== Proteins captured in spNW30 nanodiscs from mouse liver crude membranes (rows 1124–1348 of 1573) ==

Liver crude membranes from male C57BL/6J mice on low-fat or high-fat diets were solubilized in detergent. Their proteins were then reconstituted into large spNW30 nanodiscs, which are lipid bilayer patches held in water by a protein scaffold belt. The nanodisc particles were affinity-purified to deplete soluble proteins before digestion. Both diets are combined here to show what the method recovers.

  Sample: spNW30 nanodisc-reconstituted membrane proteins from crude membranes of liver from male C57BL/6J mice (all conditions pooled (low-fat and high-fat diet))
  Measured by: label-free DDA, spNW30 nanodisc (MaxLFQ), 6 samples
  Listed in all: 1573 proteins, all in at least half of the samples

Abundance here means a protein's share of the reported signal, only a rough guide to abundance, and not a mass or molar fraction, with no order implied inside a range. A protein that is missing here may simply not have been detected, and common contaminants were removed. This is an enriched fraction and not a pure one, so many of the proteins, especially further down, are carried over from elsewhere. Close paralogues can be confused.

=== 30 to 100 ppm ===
Gene name	Accession	Protein name
Abca1	P41233	Phospholipid-transporting ATPase ABCA1
Abcg8	Q9DBM0	ATP-binding cassette sub-family G member 8
Abhd14b	Q8VCR7	Putative protein-lysine deacylase ABHD14B
Acp2	P24638	Lysosomal acid phosphatase
Actg1	P63260	Actin, cytoplasmic 2
Actr2	P61161	Actin-related protein 2
Adsl	P54822	Adenylosuccinate lyase
Ak3	Q9WTP7	GTP:AMP phosphotransferase AK3, mitochondrial
Akap1	O08715	A-kinase anchor protein 1, mitochondrial
Aldoa	P05064	Fructose-bisphosphate aldolase A
Amfr	Q9R049	E3 ubiquitin-protein ligase AMFR
Anxa11	P97384	Annexin A11
Anxa7	Q07076	Annexin A7
Ap2s1	P62743	AP-2 complex subunit sigma
Apoa4	P06728	Apolipoprotein A-IV
Aqp4	P55088	Aquaporin-4
Arln	Q99M08	Sarcoplasmic/endoplasmic reticulum calcium ATPase regulator ARLN
Atp2b1	G5E829	Plasma membrane calcium-transporting ATPase 1
Bcl2l1	Q64373	Bcl-2-like protein 1
Bnip1	Q6QD59	Vesicle transport protein SEC20
Bpnt2	Q80V26	Golgi-resident adenosine 3',5'-bisphosphate 3'-phosphatase
C5	P06684	Complement C5
C8g	Q8VCG4	Complement component C8 gamma chain
Caprin1	Q60865	Caprin-1
Capza2	P47754	F-actin-capping protein subunit alpha-2
Cav1	P49817	Caveolin-1
Cbr4	Q91VT4	3-oxoacyl-[acyl-carrier-protein] reductase
Cd151	O35566	CD151 antigen
Cemip2	Q5FWI3	Cell surface hyaluronidase
Ces1f	Q91WU0	Carboxylesterase 1F
Ces3a	Q63880	Carboxylesterase 3A
Cfh	P06909	Complement factor H
Chmp6	P0C0A3	Charged multivesicular body protein 6
Cldn3	Q9Z0G9	Claudin-3
Clec4f	P70194	C-type lectin domain family 4 member F
Cln8	Q9QUK3	Protein CLN8
Clu	Q06890	Clusterin
Cmc2	Q8K199	COX assembly mitochondrial protein 2 homolog
Coasy	Q9DBL7	Bifunctional coenzyme A synthase
Copa	Q8CIE6	Coatomer subunit alpha
Cox7a2l	Q61387	Cytochrome c oxidase subunit 7A2-like, mitochondrial
Creg1	O88668	Protein CREG1
Cryzl2	Q3UNZ8	Quinone oxidoreductase-like protein 2
Csnk2b	P67871	Casein kinase II subunit beta
Cyb5r1	Q9DB73	NADH-cytochrome b5 reductase 1
Daglb	Q91WC9	Diacylglycerol lipase-beta
Ddx1	Q91VR5	ATP-dependent RNA helicase DDX1
Ddx39b	Q9Z1N5	Spliceosome RNA helicase Ddx39b
Dhrsx	Q8VBZ0	Polyprenol dehydrogenase
Dlat	Q8BMF4	Dihydrolipoyllysine-residue acetyltransferase component of pyruvate dehydrogenase complex, mitochondrial
Dnaja3	Q99M87	DnaJ homolog subfamily A member 3, mitochondrial
Dnajb12	Q9QYI4	DnaJ homolog subfamily B member 12
Dnm1l	Q8K1M6	Dynamin-1-like protein
Dpep1	P31428	Dipeptidase 1
Dpy19l1	A6X919	Protein C-mannosyl-transferase DPY19L1
Dstn	Q9R0P5	Destrin
Eif2s1	Q6ZWX6	Eukaryotic translation initiation factor 2 subunit 1
Eif2s2	Q99L45	Eukaryotic translation initiation factor 2 subunit 2
Eif2s3y	Q9Z0N2	Eukaryotic translation initiation factor 2 subunit 3, Y-linked
Eif3a	P23116	Eukaryotic translation initiation factor 3 subunit A
Eif3i	Q9QZD9	Eukaryotic translation initiation factor 3 subunit I
Emc6	Q9CQW0	ER membrane protein complex subunit 6
Enpp3	Q6DYE8	Ectonucleotide pyrophosphatase/phosphodiesterase family member 3
Ergic2	Q9CR89	Endoplasmic reticulum-Golgi intermediate compartment protein 2
Fah	P35505	Fumarylacetoacetase
Fam234a	Q8C0Z1	Protein FAM234A
Fam3c	Q91VU0	Protein FAM3C
Fdft1	P53798	Squalene synthase
Fggy	A2AJL3	FGGY carbohydrate kinase domain-containing protein
Ftl1	P29391	Ferritin light chain 1
Galnt2	Q6PB93	Polypeptide N-acetylgalactosaminyltransferase 2
Gcat	O88986	2-amino-3-ketobutyrate coenzyme A ligase, mitochondrial
Gck	P52792	Hexokinase-4
Gckr	Q91X44	Glucokinase regulatory protein
Gfer	P56213	FAD-linked sulfhydryl oxidase ALR
Glg1	Q61543	Golgi apparatus protein 1
Gna13	P27601	Guanine nucleotide-binding protein subunit alpha-13
Gnas	P63094	Guanine nucleotide-binding protein G(s) subunit alpha isoforms short
Gpaa1	Q9WTK3	GPI-anchor transamidase component GPAA1
Gpr180	Q8BPS4	Integral membrane protein GPR180
H1-4	P43274	Histone H1.4
Hagh	Q99KB8	Hydroxyacylglutathione hydrolase, mitochondrial
Hal	P35492	Histidine ammonia-lyase
Hint3	Q9CPS6	Adenosine 5'-monophosphoramidase HINT3
Hmgcs1	Q8JZK9	Hydroxymethylglutaryl-CoA synthase, cytoplasmic
Hnrnpm	Q9D0E1	Heterogeneous nuclear ribonucleoprotein M
Hnrnpu	Q8VEK3	Heterogeneous nuclear ribonucleoprotein U
Hpcal1	P62748	Hippocalcin-like protein 1
Hprt1	P00493	Hypoxanthine-guanine phosphoribosyltransferase
Ivns1abp	Q920Q8	Influenza virus NS1A-binding protein homolog
Kdsr	Q6GV12	3-ketodihydrosphingosine reductase
Kgd4	Q9CQX8	Alpha-ketoglutarate dehydrogenase component 4
Krt18	P05784	Keratin, type I cytoskeletal 18
Lin7c	O88952	Protein lin-7 homolog C
Lipc	P27656	Hepatic triacylglycerol lipase
Lpgat1	Q91YX5	Acyl-CoA:lysophosphatidylglycerol acyltransferase 1
Maip1	Q8BHE8	m-AAA protease-interacting protein 1, mitochondrial
Mapk1	P63085	Mitogen-activated protein kinase 1
Marchf6	Q6ZQ89	E3 ubiquitin-protein ligase MARCHF6
Matr3	Q8K310	Matrin-3
Mcat	Q8R3F5	Malonyl-CoA-acyl carrier protein transacylase, mitochondrial
Mocs1	Q5RKZ7	Molybdenum cofactor biosynthesis protein 1
Mrpl10	Q3TBW2	Large ribosomal subunit protein uL10m
Mrpl12	Q9DB15	Large ribosomal subunit protein bL12m
Mrpl13	Q9D1P0	Large ribosomal subunit protein uL13m
Mrpl15	Q9CPR5	Large ribosomal subunit protein uL15m
Mrpl19	Q9D338	Large ribosomal subunit protein bL19m
Mrpl20	Q9CQL4	Large ribosomal subunit protein bL20m
Mrpl24	Q9CQ06	Large ribosomal subunit protein uL24m
Mrpl28	Q9D1B9	Large ribosomal subunit protein bL28m
Mrpl3	Q99N95	Large ribosomal subunit protein uL3m
Mrpl39	Q9JKF7	Large ribosomal subunit protein mL39
Mrpl40	Q9Z2Q5	Large ribosomal subunit protein mL40
Mrpl45	Q9D0Q7	Large ribosomal subunit protein mL45
Mrpl46	Q9EQI8	Large ribosomal subunit protein mL46
Mrpl54	Q9CPW3	Large ribosomal subunit protein mL54
Mrpl55	Q9CZ83	Large ribosomal subunit protein mL55
Mrpl58	Q8R035	Large ribosomal subunit protein mL62
Mrpl9	Q99N94	Large ribosomal subunit protein bL9m
Mrps15	Q9DC71	Small ribosomal subunit protein uS15m
Mrps26	Q80ZS3	Small ribosomal subunit protein mS26
Mrps30	Q9D0G0	Large ribosomal subunit protein mL65
Mtdh	Q80WJ7	Protein LYRIC
Myh1	Q5SX40	Myosin-1
Myl6	Q60605	Myosin light polypeptide 6
Myo6	Q64331	Unconventional myosin-VI
Naalad2	Q9CZR2	N-acetylated-alpha-linked acidic dipeptidase 2
Nampt	Q99KQ4	Nicotinamide phosphoribosyltransferase
Nat8f3	Q9JIY8	N-acetyltransferase family 8 member 3
Naxd	Q9CZ42	ATP-dependent (S)-NAD(P)H-hydrate dehydratase
Nectin2	P32507	Nectin-2
Ormdl2	Q9CQZ0	ORM1-like protein 2
Osbp	Q3B7Z2	Oxysterol-binding protein 1
Osbpl8	B9EJ86	Oxysterol-binding protein-related protein 8
Oxa1l	Q8BGA9	Mitochondrial inner membrane protein OXA1L
P2rx4	Q9JJX6	P2X purinoceptor 4
P4hb	P09103	Protein disulfide-isomerase
Pabpc1	P29341	Polyadenylate-binding protein 1
Paics	Q9DCL9	Bifunctional phosphoribosylaminoimidazole carboxylase/phosphoribosylaminoimidazole succinocarboxamide synthetase
Pdzk1	Q9JIL4	Na(+)/H(+) exchange regulatory cofactor NHE-RF3
Pex11b	Q9Z210	Peroxisomal membrane protein 11B
Pex3	Q9QXY9	Peroxisomal biogenesis factor 3
Pfkfb1	P70266	6-phosphofructo-2-kinase/fructose-2,6-bisphosphatase 1
Phyh	O35386	Phytanoyl-CoA dioxygenase, peroxisomal
Pitpna	P53810	Phosphatidylinositol transfer protein alpha isoform
Pkm	P52480	Pyruvate kinase PKM
Pnpla8	Q8K1N1	Calcium-independent phospholipase A2-gamma
Poldip2	Q91VA6	Polymerase delta-interacting protein 2
Prdx2	Q61171	Peroxiredoxin-2
Prdx3	P20108	Thioredoxin-dependent peroxide reductase, mitochondrial
Prdx5	P99029	Peroxiredoxin-5, mitochondrial
Prkaa2	Q8BRK8	5'-AMP-activated protein kinase catalytic subunit alpha-2
Prkag1	O54950	5'-AMP-activated protein kinase subunit gamma-1
Prrc1	Q3UPH1	Protein PRRC1
Ptgs1	P22437	Prostaglandin G/H synthase 1
Pttg1ip	Q8R143	Pituitary tumor-transforming gene 1 protein-interacting protein
Rab21	P35282	Ras-related protein Rab-21
Rab5a	Q9CQD1	Ras-related protein Rab-5A
Rab5b	P61021	Ras-related protein Rab-5B
Rab9a	Q9R0M6	Ras-related protein Rab-9A
Ralb	Q9JIW9	Ras-related protein Ral-B
Rmdn1	Q9DCV4	Regulator of microtubule dynamics protein 1
Rpl13	P47963	Large ribosomal subunit protein eL13
Rpl19	P84099	Large ribosomal subunit protein eL19
Rpl26	P61255	Large ribosomal subunit protein uL24
Rpl29	P47915	Large ribosomal subunit protein eL29
Rpl3	P27659	Large ribosomal subunit protein uL3
Rpl34	Q9D1R9	Large ribosomal subunit protein eL34
Rpl35	Q6ZWV7	Large ribosomal subunit protein uL29
Rpl7	P14148	Large ribosomal subunit protein uL30
Rpl7a	P12970	Large ribosomal subunit protein eL8
Rps21	Q9CQR2	Small ribosomal subunit protein eS21
Rras2	P62071	Ras-related protein R-Ras2
Rtn3	Q9ES97	Reticulon-3
Rusf1	Q91W34	RUS family member 1
S100a6	P14069	Protein S100-A6
Scamp3	O35609	Secretory carrier-associated membrane protein 3
Sdf2	Q9DCT5	Stromal cell-derived factor 2
Sec14l4	Q8R0F9	SEC14-like protein 4
Sec24a	Q3U2P1	Protein transport protein Sec24A
Selenos	Q9BCZ4	Selenoprotein S
Serpinh1	P19324	Serpin H1
Sf3a1	Q8K4Z5	Splicing factor 3A subunit 1
Sgpp1	Q9JI99	Sphingosine-1-phosphate phosphatase 1
Skp1	Q9WTX5	S-phase kinase-associated protein 1
Slc25a23	Q6GQS1	Mitochondrial adenyl nucleotide antiporter SLC25A23
Slc27a4	Q91VE0	Long-chain fatty acid transport protein 4
Slc35d1	A2AKQ0	Nucleotide sugar transporter SLC35D1
Slc3a2	P10852	Amino acid transporter heavy chain SLC3A2
Slc9a6	A1L3P4	Sodium/hydrogen exchanger 6
Slco1a4	Q9EP96	Solute carrier organic anion transporter family member 1A4
Slmap	Q3URD3	Sarcolemmal membrane-associated protein
Smpd2	O70572	Sphingomyelin phosphodiesterase 2
Sntb1	Q99L88	Beta-1-syntrophin
Spryd7	Q3TFQ1	SPRY domain-containing protein 7
Sptan1	P16546	Spectrin alpha chain, non-erythrocytic 1
Sqle	P52019	Squalene monooxygenase
Stard10	Q9JMD3	START domain-containing protein 10
Steap3	Q8CI59	Metalloreductase STEAP3
Stra6l	Q9DBN1	Stimulated by retinoic acid gene 6 protein-like
Stx7	O70439	Syntaxin-7
Stxbp3	Q60770	Syntaxin-binding protein 3
Sucla2	Q9Z2I9	Succinate--CoA ligase [ADP-forming] subunit beta, mitochondrial
Susd2	Q9DBX3	Sushi domain-containing protein 2
Tapbpl	Q8VD31	Tapasin-related protein
Tex261	Q62302	Protein TEX261
Tex264	E9Q137	Testis-expressed protein 264 homolog
Timm10	P62073	Mitochondrial import inner membrane translocase subunit Tim10
Timmdc1	Q8BUY5	Complex I assembly factor TIMMDC1, mitochondrial
Tm9sf1	Q9DBU0	Transmembrane 9 superfamily member 1
Tmem38b	Q9DAV9	Trimeric intracellular cation channel type B
Tmem41b	Q8K1A5	Transmembrane protein 41B
Tspan31	Q9CQ88	Tetraspanin-31
Ttc36	Q8VBW8	Tetratricopeptide repeat protein 36
Txnl1	Q8CDN6	Thioredoxin-like protein 1
Ube2g2	P60605	Ubiquitin-conjugating enzyme E2 G2
Upb1	Q8VC97	Beta-ureidopropionase
Uso1	Q9Z1Z0	General vesicular transport factor p115
Vamp7	P70280	Vesicle-associated membrane protein 7
Vwa8	Q8CC88	von Willebrand factor A domain-containing protein 8
Yif1a	Q91XB7	Protein YIF1A
Yipf3	Q3UDR8	Protein YIPF3
Yipf4	Q8C407	Protein YIPF4
Yipf6	Q8BR70	Protein YIPF6
Yme1l1	O88967	ATP-dependent zinc metalloprotease YME1L1